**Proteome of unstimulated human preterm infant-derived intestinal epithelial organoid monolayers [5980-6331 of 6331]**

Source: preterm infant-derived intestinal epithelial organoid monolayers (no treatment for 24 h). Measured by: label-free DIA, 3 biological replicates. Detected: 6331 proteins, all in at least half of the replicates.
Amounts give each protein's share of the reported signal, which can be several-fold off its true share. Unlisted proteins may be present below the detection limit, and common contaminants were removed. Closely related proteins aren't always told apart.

rank	symbol	name	share (ppm)	detected in
5980	PNO1	RNA-binding protein PNO1	1.5	3/3
5981	FHIP2B	FHF complex subunit HOOK-interacting protein 2B	1.5	3/3
5982	SECISBP2L	Selenocysteine insertion sequence-binding protein 2-like	1.5	3/3
5983	TAF6	Transcription initiation factor TFIID subunit 6	1.5	3/3
5984	DHX57	Putative ATP-dependent RNA helicase DHX57	1.5	3/3
5985	TMEM170A	Transmembrane protein 170A	1.5	3/3
5986	ELL	RNA polymerase II elongation factor ELL	1.5	3/3
5987	BIRC2	Baculoviral IAP repeat-containing protein 2	1.5	3/3
5988	NCDN	Neurochondrin	1.5	3/3
5989	MTMR9	Myotubularin-related protein 9	1.5	3/3
5990	FYTTD1	UAP56-interacting factor	1.5	3/3
5991	CHD9/CHD8	Chromodomain-helicase-DNA-binding protein 9	1.5	3/3
5992	CCDC34	Coiled-coil domain-containing protein 34	1.5	3/3
5993	EGFL7	Epidermal growth factor-like protein 7	1.5	3/3
5994	RPUSD2	Pseudouridylate synthase RPUSD2	1.5	3/3
5995	DVL3	Segment polarity protein dishevelled homolog DVL-3	1.5	3/3
5996	FAM210B	Protein FAM210B, mitochondrial	1.5	3/3
5997	NFXL1	NF-X1-type zinc finger protein NFXL1	1.5	3/3
5998	NOSIP	Nitric oxide synthase-interacting protein	1.5	3/3
5999	ALS2CL	ALS2 C-terminal-like protein	1.5	3/3
6000	SYNJ2	Synaptojanin-2	1.4	3/3
6001	POLR2M	DNA-directed RNA polymerase II subunit GRINL1A	1.4	3/3
6002	GEMIN2	Gem-associated protein 2	1.4	3/3
6003	FAM234B	Protein FAM234B	1.4	3/3
6004	FAM32A	Protein FAM32A	1.4	3/3
6005	GMPR	GMP reductase 1	1.4	3/3
6006	RBPJ	Recombining binding protein suppressor of hairless	1.4	3/3
6007	CLP1	Polyribonucleotide 5'-hydroxyl-kinase Clp1	1.4	3/3
6008	CHST4	Carbohydrate sulfotransferase 4	1.4	3/3
6009	SMC6	Structural maintenance of chromosomes protein 6	1.4	3/3
6010	PHF3	PHD finger protein 3	1.4	3/3
6011	VPS13B	Intermembrane lipid transfer protein VPS13B	1.4	3/3
6012	WDR24	GATOR2 complex protein WDR24	1.4	3/3
6013	CYP2D6	Cytochrome P450 2D6	1.4	3/3
6014	PAXIP1	PAX-interacting protein 1	1.4	3/3
6015	PLXNA1	Plexin-A1	1.4	3/3
6016	ZFAND6	AN1-type zinc finger protein 6	1.4	3/3
6017	STEEP1	STING ER exit protein	1.4	3/3
6018	KCNQ1	Potassium voltage-gated channel subfamily KQT member 1	1.4	3/3
6019	RBM15B	Putative RNA-binding protein 15B	1.4	3/3
6020	TNIP1	TNFAIP3-interacting protein 1	1.4	3/3
6021	ZNF574	Zinc finger protein 574	1.4	3/3
6022	DAAM1	Disheveled-associated activator of morphogenesis 1	1.4	2/3
6023	CIDEB	Lipid transferase CIDEB	1.4	3/3
6024	NOS1AP	Carboxyl-terminal PDZ ligand of neuronal nitric oxide synthase protein	1.4	3/3
6025	WASHC2C	WASH complex subunit 2C	1.4	3/3
6026	GTF2A2	Transcription initiation factor IIA subunit 2	1.4	3/3
6027	ACBD6	Acyl-CoA-binding domain-containing protein 6	1.4	3/3
6028	ZYG11B	Protein zyg-11 homolog B	1.4	3/3
6029	N4BP3	NEDD4-binding protein 3	1.3	3/3
6030	WDR83	WD repeat domain-containing protein 83	1.3	3/3
6031	PEDS1	Plasmanylethanolamine desaturase 1	1.3	3/3
6032	USP38	Ubiquitin carboxyl-terminal hydrolase 38	1.3	3/3
6033	STK25	Serine/threonine-protein kinase 25	1.3	3/3
6034	CDKN1A	Cyclin-dependent kinase inhibitor 1	1.3	3/3
6035	CALCOCO1	Calcium-binding and coiled-coil domain-containing protein 1	1.3	3/3
6036	SPRY1	Protein sprouty homolog 1	1.3	3/3
6037	WRAP53	Telomerase Cajal body protein 1	1.3	3/3
6038	NRBP2	Nuclear receptor-binding protein 2	1.3	3/3
6039	SHROOM2	Protein Shroom2	1.3	3/3
6040	CHD8	Chromodomain-helicase-DNA-binding protein 8	1.3	3/3
6041	SRD5A3	Polyprenal reductase	1.3	3/3
6042	GPALPP1	GPALPP motifs-containing protein 1	1.3	3/3
6043	FBXO45	F-box/SPRY domain-containing protein 1	1.3	3/3
6044	AADAC	Arylacetamide deacetylase	1.3	3/3
6045	PAN2	PAN2-PAN3 deadenylation complex catalytic subunit PAN2	1.3	3/3
6046	CDC27	Cell division cycle protein 27 homolog	1.3	3/3
6047	FGGY	FGGY carbohydrate kinase domain-containing protein	1.3	3/3
6048	EVI2B	Protein EVI2B	1.3	3/3
6049	SLC35E2B	Solute carrier family 35 member E2B	1.3	3/3
6050	GEMIN6	Gem-associated protein 6	1.3	3/3
6051	SLC25A35	Solute carrier family 25 member 35	1.3	3/3
6052	FIG4	Polyphosphoinositide phosphatase	1.3	3/3
6053	DENND6A	Protein DENND6A	1.3	3/3
6054	METTL1	tRNA (guanine-N(7)-)-methyltransferase	1.3	3/3
6055	FSTL3	Follistatin-related protein 3	1.3	3/3
6056	TMSB10	Thymosin beta-10	1.3	3/3
6057	SH2B1	SH2B adapter protein 1	1.3	3/3
6058	TXNDC11	Thioredoxin domain-containing protein 11	1.3	3/3
6059	TMSB4X	Thymosin beta-4	1.2	3/3
6060	TBCK	TBC domain-containing protein kinase-like protein	1.2	3/3
6061	UNK	RING finger protein unkempt homolog	1.2	3/3
6062	TAF5	Transcription initiation factor TFIID subunit 5	1.2	3/3
6063	KDM6A	Lysine-specific demethylase 6A	1.2	3/3
6064	TRAF3IP2	E3 ubiquitin ligase TRAF3IP2	1.2	3/3
6065	FBXO42	F-box only protein 42	1.2	2/3
6066	INO80C	INO80 complex subunit C	1.2	3/3
6067	TYW1	S-adenosyl-L-methionine-dependent tRNA 4-demethylwyosine synthase TYW1	1.2	3/3
6068	ZDHHC7	Palmitoyltransferase ZDHHC7	1.2	3/3
6069	RRM1	Ribonucleoside-diphosphate reductase large subunit	1.2	3/3
6070	PARP16	Protein mono-ADP-ribosyltransferase PARP16	1.2	3/3
6071	NR3C1	Glucocorticoid receptor	1.2	3/3
6072	NELL1	Protein kinase C-binding protein NELL1	1.2	3/3
6073	ZDHHC12	Palmitoyltransferase ZDHHC12	1.2	3/3
6074	MORF4L1	Mortality factor 4-like protein 1	1.2	3/3
6075	TCP11L1	T-complex protein 11-like protein 1	1.2	3/3
6076	USP34	Ubiquitin carboxyl-terminal hydrolase 34	1.2	3/3
6077	CAVIN1	Caveolae-associated protein 1	1.2	3/3
6078	ANXA9	Annexin A9	1.2	3/3
6079	LRRC66	Leucine-rich repeat-containing protein 66	1.2	3/3
6080	WDTC1	WD and tetratricopeptide repeats protein 1	1.2	3/3
6081	EYA3	Protein phosphatase EYA3	1.2	3/3
6082	SSH2	Protein phosphatase Slingshot homolog 2	1.2	3/3
6083	ZKSCAN1	Zinc finger protein with KRAB and SCAN domains 1	1.2	3/3
6084	BMS1	Ribosome biogenesis protein BMS1 homolog	1.1	3/3
6085	NXN	Nucleoredoxin	1.1	3/3
6086	PRR14	Proline-rich protein 14	1.1	3/3
6087	ISCA1	Iron-sulfur cluster assembly 1 homolog, mitochondrial	1.1	3/3
6088	RASEF	Ras and EF-hand domain-containing protein	1.1	3/3
6089	SAMD9	Sterile alpha motif domain-containing protein 9	1.1	3/3
6090	SPATS2	Spermatogenesis-associated serine-rich protein 2	1.1	3/3
6091	ENPP7	Ectonucleotide pyrophosphatase/phosphodiesterase family member 7	1.1	3/3
6092	TDRD3	Tudor domain-containing protein 3	1.1	3/3
6093	CDYL	Chromodomain Y-like protein	1.1	3/3
6094	DENND1B	DENN domain-containing protein 1B	1.1	3/3
6095	USP25	Ubiquitin carboxyl-terminal hydrolase 25	1.1	3/3
6096	ZNF330	Zinc finger protein 330	1.1	3/3
6097	RBMX2	RNA-binding motif protein, X-linked 2	1.1	3/3
6098	KDM5B	Lysine-specific demethylase 5B	1.1	3/3
6099	ERCC2	General transcription and DNA repair factor IIH helicase subunit XPD	1.1	3/3
6100	CARD6	Caspase recruitment domain-containing protein 6	1.1	3/3
6101	CCDC50	Coiled-coil domain-containing protein 50	1.1	3/3
6102	KIFC3	Kinesin-like protein KIFC3	1.1	3/3
6103	EHMT1	Histone-lysine N-methyltransferase EHMT1	1.1	3/3
6104	PRRC2B	Protein PRRC2B	1.1	3/3
6105	ZNF185	Zinc finger protein 185	1.1	3/3
6106	MCM6	DNA replication licensing factor MCM6	1.1	3/3
6107	POLR1G	DNA-directed RNA polymerase I subunit RPA34	1.1	3/3
6108	KIN	DNA/RNA-binding protein KIN17	1.1	3/3
6109	RGP1	RAB6A-GEF complex partner protein 2	1.1	3/3
6110	HAUS7	HAUS augmin-like complex subunit 7	1.1	3/3
6111	TNFAIP8	Tumor necrosis factor alpha-induced protein 8	1.1	3/3
6112	WDR3	WD repeat-containing protein 3	1.1	3/3
6113	OTUD6B	Deubiquitinase OTUD6B	1	3/3
6114	APTX	Aprataxin	1	3/3
6115	MTCL1	Microtubule cross-linking factor 1	1	3/3
6116	GRK5	G protein-coupled receptor kinase 5	1	3/3
6117	ANAPC1	Anaphase-promoting complex subunit 1	1	3/3
6118	TEPSIN	AP-4 complex accessory subunit Tepsin	1	3/3
6119	SLC2A2	Solute carrier family 2, facilitated glucose transporter member 2	1	3/3
6120	FNBP4	Formin-binding protein 4	1	3/3
6121	HTRA1	Serine protease HTRA1	1	3/3
6122	TFDP1	Transcription factor Dp-1	1	3/3
6123	ZFP36	mRNA decay activator protein ZFP36	1	2/3
6124	ZNF787	Zinc finger protein 787	1	3/3
6125	MIB1	E3 ubiquitin-protein ligase MIB1	1	3/3
6126	DNAJC16	DnaJ homolog subfamily C member 16	1	3/3
6127	FRS2	Fibroblast growth factor receptor substrate 2	0.99	3/3
6128	JOSD1	Josephin-1	0.99	3/3
6129	UTP6	U3 small nucleolar RNA-associated protein 6 homolog	0.99	3/3
6130	PARP2	Poly [ADP-ribose] polymerase 2	0.99	3/3
6131	LZTS3	Leucine zipper putative tumor suppressor 3	0.99	3/3
6132	IKBKB	Inhibitor of nuclear factor kappa-B kinase subunit beta	0.99	3/3
6133	STOML1	Stomatin-like protein 1	0.98	3/3
6134	TSC22D1	TSC22 domain family protein 1	0.97	3/3
6135	TTC39A	Tetratricopeptide repeat protein 39A	0.97	3/3
6136	PDCD7	Programmed cell death protein 7	0.97	3/3
6137	SH3RF2	E3 ubiquitin-protein ligase SH3RF2	0.97	3/3
6138	METTL13	eEF1A lysine and N-terminal methyltransferase	0.95	3/3
6139	CENPC	Centromere protein C	0.95	3/3
6140	SP1	Transcription factor Sp1	0.95	3/3
6141	FAM219B	Protein FAM219B	0.94	3/3
6142	LRRC14	Leucine-rich repeat-containing protein 14	0.93	3/3
6143	RNF34	E3 ubiquitin-protein ligase RNF34	0.93	3/3
6144	RBM19	Probable RNA-binding protein 19	0.93	3/3
6145	WDR41	WD repeat-containing protein 41	0.93	3/3
6146	KIAA0930	Uncharacterized protein KIAA0930	0.92	3/3
6147	SETD2	Histone-lysine N-methyltransferase SETD2	0.92	3/3
6148	GATA4	Transcription factor GATA-4	0.92	3/3
6149	APOBEC3F	DNA dC->dU-editing enzyme APOBEC-3F	0.92	3/3
6150	RAI14	Ankycorbin	0.92	3/3
6151	DIS3L	DIS3-like exonuclease 1	0.92	3/3
6152	CDK7	Cyclin-dependent kinase 7	0.91	3/3
6153	GMCL1	Germ cell-less protein-like 1	0.91	3/3
6154	ZC3H7B	Zinc finger CCCH domain-containing protein 7B	0.91	3/3
6155	DNAJC25	DnaJ homolog subfamily C member 25	0.91	3/3
6156	PIGQ	Phosphatidylinositol N-acetylglucosaminyltransferase subunit Q	0.91	3/3
6157	CCNT2	Cyclin-T2	0.91	3/3
6158	CA1	Carbonic anhydrase 1	0.91	3/3
6159	BOD1L1	Biorientation of chromosomes in cell division protein 1-like 1	0.9	3/3
6160	PSTPIP2	Proline-serine-threonine phosphatase-interacting protein 2	0.9	3/3
6161	ATP9B	Probable phospholipid-transporting ATPase IIB	0.89	3/3
6162	B3GALT6	Beta-1,3-galactosyltransferase 6	0.89	3/3
6163	R3HCC1L	Coiled-coil domain-containing protein R3HCC1L	0.89	3/3
6164	RPAP2	Putative RNA polymerase II subunit B1 CTD phosphatase RPAP2	0.88	3/3
6165	XPO6	Exportin-6	0.87	3/3
6166	MLKL	Mixed lineage kinase domain-like protein	0.87	3/3
6167	RND3	Rho-related GTP-binding protein RhoE	0.87	3/3
6168	TRIM41	E3 ubiquitin-protein ligase TRIM41	0.87	3/3
6169	DCAF5	DDB1- and CUL4-associated factor 5	0.87	3/3
6170	PIP4K2A	Phosphatidylinositol 5-phosphate 4-kinase type-2 alpha	0.87	3/3
6171	TYSND1	Peroxisomal leader peptide-processing protease	0.86	3/3
6172	COP1	E3 ubiquitin-protein ligase COP1	0.86	3/3
6173	KPNA2	Importin subunit alpha-1	0.85	3/3
6174	CCDC97	Coiled-coil domain-containing protein 97	0.85	3/3
6175	NSRP1	Nuclear speckle splicing regulatory protein 1	0.85	3/3
6176	OGFOD2	2-oxoglutarate and iron-dependent oxygenase domain-containing protein 2	0.85	3/3
6177	TTYH3	Protein tweety homolog 3	0.85	3/3
6178	USP48	Ubiquitin carboxyl-terminal hydrolase 48	0.84	3/3
6179	TBC1D31	TBC1 domain family member 31	0.84	2/3
6180	CTU1	Cytoplasmic tRNA 2-thiolation protein 1	0.83	3/3
6181	ARHGAP6	Rho GTPase-activating protein 6	0.83	3/3
6182	UGT1A3	UDP-glucuronosyltransferase 1A3	0.83	3/3
6183	KCTD10	BTB/POZ domain-containing adapter for CUL3-mediated RhoA degradation protein 3	0.82	3/3
6184	TANK	TRAF family member-associated NF-kappa-B activator	0.82	3/3
6185	SUZ12	Polycomb protein SUZ12	0.82	3/3
6186	ORC4	Origin recognition complex subunit 4	0.82	3/3
6187	RNF185	E3 ubiquitin-protein ligase RNF185	0.81	2/3
6188	TMEM134	Transmembrane protein 134	0.81	3/3
6189	RNGTT	mRNA-capping enzyme	0.81	2/3
6190	CCSER2	Serine-rich coiled-coil domain-containing protein 2	0.81	3/3
6191	UTP3	Something about silencing protein 10	0.81	3/3
6192	APOBR	Apolipoprotein B receptor	0.81	3/3
6193	TMC7	Transmembrane channel-like protein 7	0.81	3/3
6194	C11orf52	Uncharacterized protein C11orf52	0.81	3/3
6195	TNFRSF10C	Tumor necrosis factor receptor superfamily member 10C	0.81	3/3
6196	NOC4L	Nucleolar complex protein 4 homolog	0.8	3/3
6197	CNNM2	Metal transporter CNNM2	0.8	3/3
6198	IGSF9	Protein turtle homolog A	0.79	3/3
6199	RCHY1	RING finger and CHY zinc finger domain-containing protein 1	0.79	3/3
6200	MARCHF6	E3 ubiquitin-protein ligase MARCHF6	0.79	3/3
6201	TOP3B	DNA topoisomerase 3-beta-1	0.79	3/3
6202	TTC17	Tetratricopeptide repeat protein 17	0.79	2/3
6203	ZNF414	Zinc finger protein 414	0.79	2/3
6204	C1orf50	Uncharacterized protein C1orf50	0.79	2/3
6205	NBN	Nibrin	0.78	3/3
6206	C1orf52	UPF0690 protein C1orf52	0.77	3/3
6207	EPHA1	Ephrin type-A receptor 1	0.77	3/3
6208	TXLNG	Gamma-taxilin	0.77	3/3
6209	RBL2	Retinoblastoma-like protein 2	0.77	3/3
6210	RNF141	RING finger protein 141	0.77	3/3
6211	N4BP1	NEDD4-binding protein 1	0.77	3/3
6212	CREBBP	CREB-binding protein	0.76	3/3
6213	MBTPS2	Membrane-bound transcription factor site-2 protease	0.76	3/3
6214	VPS41	Vacuolar protein sorting-associated protein 41 homolog	0.76	3/3
6215	FBXL4	F-box/LRR-repeat protein 4	0.76	3/3
6216	TRIM24	Transcription intermediary factor 1-alpha	0.75	3/3
6217	SVIP	Small VCP/p97-interacting protein	0.74	3/3
6218	PEG10	Retrotransposon-derived protein PEG10	0.74	3/3
6219	MAST4	Microtubule-associated serine/threonine-protein kinase 4	0.74	3/3
6220	MUC1	Mucin-1	0.74	2/3
6221	INTS14	Integrator complex subunit 14	0.73	3/3
6222	NCOA3	Nuclear receptor coactivator 3	0.72	3/3
6223	PTCD1	Pentatricopeptide repeat-containing protein 1, mitochondrial	0.72	3/3
6224	FHOD1	FH1/FH2 domain-containing protein 1	0.72	3/3
6225	P3H3	Prolyl 3-hydroxylase 3	0.72	3/3
6226	ADSS1	Adenylosuccinate synthetase isozyme 1	0.72	3/3
6227	ZMYND11	Zinc finger MYND domain-containing protein 11	0.72	3/3
6228	RGL3	Ral guanine nucleotide dissociation stimulator-like 3	0.71	3/3
6229	DTNB/DTNA	Dystrobrevin beta	0.7	3/3
6230	PRAP1	Proline-rich acidic protein 1	0.69	2/3
6231	PLCE1	1-phosphatidylinositol 4,5-bisphosphate phosphodiesterase epsilon-1	0.68	3/3
6232	USP46	Ubiquitin carboxyl-terminal hydrolase 46	0.68	3/3
6233	MEGF9	Multiple epidermal growth factor-like domains protein 9	0.68	3/3
6234	POLG2	DNA polymerase subunit gamma-2	0.67	3/3
6235	SURF6	Surfeit locus protein 6	0.67	3/3
6236	SMCR8	Guanine nucleotide exchange protein SMCR8	0.67	3/3
6237	USP32	Ubiquitin carboxyl-terminal hydrolase 32	0.66	3/3
6238	TMEM175	Endosomal/lysosomal proton channel TMEM175	0.66	3/3
6239	TMOD2	Tropomodulin-2	0.66	3/3
6240	WDR91	WD repeat-containing protein 91	0.66	3/3
6241	TRAF3	TNF receptor-associated factor 3	0.66	3/3
6242	AGTPBP1	Cytosolic carboxypeptidase 1	0.65	3/3
6243	DFFB	DNA fragmentation factor subunit beta	0.65	3/3
6244	ZMYM3	Zinc finger MYM-type protein 3	0.64	3/3
6245	CGNL1	Cingulin-like protein 1	0.64	3/3
6246	SRSF8	Serine/arginine-rich splicing factor 8	0.64	3/3
6247	ACVR2A	Activin receptor type-2A	0.63	2/3
6248	TNRC6A	Trinucleotide repeat-containing gene 6A protein	0.63	3/3
6249	IGFBP4	Insulin-like growth factor-binding protein 4	0.62	3/3
6250	CCSER1	Serine-rich coiled-coil domain-containing protein 1	0.61	3/3
6251	CXXC1	CXXC-type zinc finger protein 1	0.61	3/3
6252	TRIT1	tRNA dimethylallyltransferase	0.6	3/3
6253	KATNB1	Katanin p80 WD40 repeat-containing subunit B1	0.6	3/3
6254	PPP1R9A	Neurabin-1	0.59	3/3
6255	LCORL	Ligand-dependent nuclear receptor corepressor-like protein	0.59	3/3
6256	REPIN1	DNA-binding protein REPIN1	0.59	3/3
6257	BEND7	BEN domain-containing protein 7	0.59	3/3
6258	DAPK1	Death-associated protein kinase 1	0.58	3/3
6259	ETV3	ETS translocation variant 3	0.58	3/3
6260	LTBP3	Latent-transforming growth factor beta-binding protein 3	0.57	3/3
6261	HEXIM2	Protein HEXIM2	0.57	3/3
6262	DAPP1	Dual adapter for phosphotyrosine and 3-phosphotyrosine and 3-phosphoinositide	0.56	3/3
6263	KDM1B	Lysine-specific histone demethylase 2	0.56	2/3
6264	DHFR	Dihydrofolate reductase	0.55	2/3
6265	PHACTR2	Phosphatase and actin regulator 2	0.54	3/3
6266	PGGHG	Protein-glucosylgalactosylhydroxylysine glucosidase	0.54	2/3
6267	NUS1	Dehydrodolichyl diphosphate synthase complex subunit NUS1	0.54	2/3
6268	RASAL2	Ras GTPase-activating protein nGAP	0.53	3/3
6269	LIN54	Protein lin-54 homolog	0.53	3/3
6270	VEGFA	Vascular endothelial growth factor A, long form	0.53	3/3
6271	FAM169A	Soluble lamin-associated protein of 75 kDa	0.52	3/3
6272	UTP15	U3 small nucleolar RNA-associated protein 15 homolog	0.52	3/3
6273	CLCA4	Calcium-activated chloride channel regulator 4	0.5	3/3
6274	SUGP2	SURP and G-patch domain-containing protein 2	0.5	3/3
6275	KEAP1	Kelch-like ECH-associated protein 1	0.5	2/3
6276	SP3	Transcription factor Sp3	0.48	3/3
6277	NSMCE3	Non-structural maintenance of chromosomes element 3 homolog	0.48	3/3
6278	C9orf78	Splicing factor C9orf78	0.47	3/3
6279	ABCC10	ATP-binding cassette sub-family C member 10	0.47	3/3
6280	HBP1	HMG box-containing protein 1	0.47	3/3
6281	JAK2	Tyrosine-protein kinase JAK2	0.47	2/3
6282	TUBGCP5	Gamma-tubulin complex component 5	0.46	3/3
6283	PCP4L1	Purkinje cell protein 4-like protein 1	0.44	3/3
6284	ADAM8	Disintegrin and metalloproteinase domain-containing protein 8	0.44	3/3
6285	UIMC1	BRCA1-A complex subunit RAP80	0.44	3/3
6286	ZNF451	E3 SUMO-protein ligase ZNF451	0.44	2/3
6287	MDN1	Midasin	0.43	3/3
6288	AUTS2	Autism susceptibility gene 2 protein	0.43	3/3
6289	BRD7	Bromodomain-containing protein 7	0.43	3/3
6290	ASDURF	ASNSD1 upstream open reading frame protein	0.42	3/3
6291	FAM118B	Protein FAM118B	0.42	3/3
6292	NOP16	Nucleolar protein 16	0.42	2/3
6293	OFD1	Centriole and centriolar satellite protein OFD1	0.41	3/3
6294	BCL9L	B-cell CLL/lymphoma 9-like protein	0.39	2/3
6295	SMG6	Telomerase-binding protein EST1A	0.39	2/3
6296	NCAPH	Condensin complex subunit 2	0.38	3/3
6297	EVI5L	EVI5-like protein	0.38	3/3
6298	TNFAIP3	Tumor necrosis factor alpha-induced protein 3	0.38	3/3
6299	CCPG1	Cell cycle progression protein 1	0.37	3/3
6300	ZNF189	Zinc finger protein 189	0.36	2/3
6301	DCAF10	DDB1- and CUL4-associated factor 10	0.35	3/3
6302	NFX1	Transcriptional repressor NF-X1	0.35	3/3
6303	FOXO1	Forkhead box protein O1	0.35	3/3
6304	EHMT2	Histone-lysine N-methyltransferase EHMT2	0.34	3/3
6305	JMJD1C	Probable JmjC domain-containing histone demethylation protein 2C	0.33	3/3
6306	DCP2	m7GpppN-mRNA hydrolase	0.33	2/3
6307	SLC43A2	Large neutral amino acids transporter small subunit 4	0.33	3/3
6308	GCKR	Glucokinase regulatory protein	0.33	3/3
6309	DDX52	Probable ATP-dependent RNA helicase DDX52	0.32	2/3
6310	NOTCH2	Neurogenic locus notch homolog protein 2	0.31	3/3
6311	RBSN	Rabenosyn-5	0.31	3/3
6312	ARAP2	Arf-GAP with Rho-GAP domain, ANK repeat and PH domain-containing protein 2	0.29	3/3
6313	ICAM1	Intercellular adhesion molecule 1	0.27	3/3
6314	RNF167	E3 ubiquitin-protein ligase RNF167	0.26	2/3
6315	CASC3	Protein CASC3	0.26	3/3
6316	ZFYVE9	Zinc finger FYVE domain-containing protein 9	0.26	3/3
6317	ADIRF	Adipogenesis regulatory factor	0.26	2/3
6318	CIR1	Corepressor interacting with RBPJ 1	0.24	3/3
6319	SZT2	KICSTOR complex protein SZT2	0.22	3/3
6320	CCRL2	C-C chemokine receptor-like 2	0.22	3/3
6321	NBR1	Next to BRCA1 gene 1 protein	0.22	2/3
6322	XYLT1	Xylosyltransferase 1	0.21	3/3
6323	UBR7	Putative E3 ubiquitin-protein ligase UBR7	0.2	3/3
6324	RBM34	RNA-binding protein 34	0.19	2/3
6325	TMC6	Transmembrane channel-like protein 6	0.19	2/3
6326	RIOK1	Serine/threonine-protein kinase RIO1	0.18	2/3
6327	SNRNP27	U4/U6.U5 small nuclear ribonucleoprotein 27 kDa protein	0.18	3/3
6328	RLF	Zinc finger protein Rlf	0.17	2/3
6329	SMC2	Structural maintenance of chromosomes protein 2	0.15	3/3
6330	GPBP1	Vasculin	0.14	2/3
6331	STYK1	Tyrosine-protein kinase STYK1	0.13	2/3